Caenorhabditis elegans natc-2 – N-alpha-AcetylTransferase C complex subunit

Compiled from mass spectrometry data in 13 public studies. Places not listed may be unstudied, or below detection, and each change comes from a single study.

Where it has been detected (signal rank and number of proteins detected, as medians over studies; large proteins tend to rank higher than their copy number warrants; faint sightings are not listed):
* whole animal: no. 2000 of 5000 (3 studies, 1900 to 2500)
* young adult: no. 2200 of 5200 (2 studies, 1600 to 2700)
* larva: no. 1900 of 3300 (1 study)
* whole body: no. 2300 of 5100 (4 studies, 1200 to 2900)
* whole organism: no. 2400 of 5100 (3 studies, 2000 to 2400)

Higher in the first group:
* adult day 12 vs adult day 2, both control RNAi — whole adult Caenorhabditis elegans worms fed E. coli HT115 — 3.1× (n=5)

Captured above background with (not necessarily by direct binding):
* UFD-3 TurboID pull-down vs no TurboID control — streptavidin pull-downs from Caenorhabditis elegans worms — 8.6× (n=3)